# Poglut3, Protein O-glucosyltransferase 3 in Rattus norvegicus [Q566E5]

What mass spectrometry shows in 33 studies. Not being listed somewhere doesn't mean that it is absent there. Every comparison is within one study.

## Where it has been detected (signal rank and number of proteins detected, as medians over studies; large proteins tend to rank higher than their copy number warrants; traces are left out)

INS-1E cells  rank 560 of 10000 (1 study)
ovary  rank 510 of 2400 (1 study)
cardiomyocyte-neuron co-culture  rank 640 of 2500 (1 study)
cultured neuronal cells  rank 1100 of 6300 (1 study)
bone marrow mesenchymal stromal cells  rank 1200 of 7300 (1 study)
cardiac fibroblasts  rank 730 of 2800 (1 study)
astrocytes  rank 740 of 2200 (2 studies, 530 to 960)
glomerulus  rank 1400 of 6200 (1 study)
C6 cells  rank 690 of 1300 (1 study)
RCS cells  rank 1300 of 3400 (1 study)
atrial cardiomyocytes  rank 1600 of 4400 (1 study)
left atrium  rank 1800 of 5600 (1 study)
PC12 cells  rank 1500 of 3600 (1 study)
right atrium  rank 2000 of 5700 (1 study)
spleen  rank 1400 of 2600 (1 study)
lung  rank 2200 of 5100 (3 studies, 1500 to 3400)
right ventricle  rank 2300 of 5300 (1 study)
left ventricle  rank 2400 of 5400 (1 study)
lateral septum  rank 2300 of 3800 (1 study)
heart  rank 3000 of 6400 (3 studies, 2900 to 3100)
kidney tubules  rank 3000 of 5900 (1 study)
liver  rank 3100 of 5900 (2 studies, 2100 to 4200)
cardiomyocytes  rank 2700 of 4000 (3 studies, 1400 to 2700)
neurointermediate lobe of pituitary  rank 3700 of 7400 (2 studies, 3500 to 4000)
kidney  rank 3800 of 7300 (3 studies, 3500 to 4000)
testis  rank 3600 of 5600 (1 study)
spinal cord  rank 3600 of 5500 (2 studies, 3300 to 3900)
trigeminal ganglion  rank 3400 of 4800 (1 study)
primitive heart tube  rank 4100 of 7100 (1 study)
heart primordium  rank 4500 of 7200 (1 study)

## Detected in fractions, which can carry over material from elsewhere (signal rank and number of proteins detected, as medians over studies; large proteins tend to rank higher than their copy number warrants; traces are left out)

INS-1E cells, membranes  rank 290 of 9300 (1 study)
INS-1E cells, nucleus  rank 1500 of 9300 (1 study)

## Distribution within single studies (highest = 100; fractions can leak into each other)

lung 100, testis 49, skeletal muscle 47, kidney 47
tumor cell spheroids 100, microvascular fragment spheroids 42, angiotumoroids 22
fractions of INS-1E cells: membranes 100, whole 45, nucleus 18, cytoplasm 4

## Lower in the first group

angiotumoroid (tumor cells plus microvascular fragments) vs tumor cell spheroid [angiotumoroids of primary rat breast tumor cells co-cultured with adipose-derived microvascular fragments in low-attachment culture vs spheroids of primary rat breast tumor cells grown in low-attachment culture]: 4.2-fold (n=4)
angiotumoroid (tumor cells plus microvascular fragments) vs microvascular fragment spheroid [angiotumoroids of primary rat breast tumor cells co-cultured with adipose-derived microvascular fragments in low-attachment culture vs spheroids of rat adipose-derived microvascular fragments grown in low-attachment culture]: 1.7-fold (n=4)
thapsigargin 200 nM (16 h) vs untreated [rat INS-1E insulinoma cells]: 1.7-fold (n=2)
thapsigargin 200 nM (24 h) vs untreated [rat INS-1E insulinoma cells]: 1.8-fold (n=2)

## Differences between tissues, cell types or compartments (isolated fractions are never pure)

cardiac fibroblasts vs cardiomyocytes [Rattus norvegicus]: 2.8-fold higher (n=3)
cytoplasm vs total lysate [Rattus norvegicus INS-1E cells]: 16-fold lower (n=3)
membrane fraction vs total lysate [Rattus norvegicus INS-1E cells]: 1.8-fold higher (n=3)
nucleus vs total lysate [Rattus norvegicus INS-1E cells]: 2.6-fold lower (n=3)
tubules vs glomeruli, after ex vivo perifusion [Rattus norvegicus]: 3.7-fold lower (n=3)
left atrium vs left ventricle [heart tissue of rats]: 1.6-fold higher (n=3)
lung vs kidney [Rattus norvegicus]: 2-fold higher (n=4)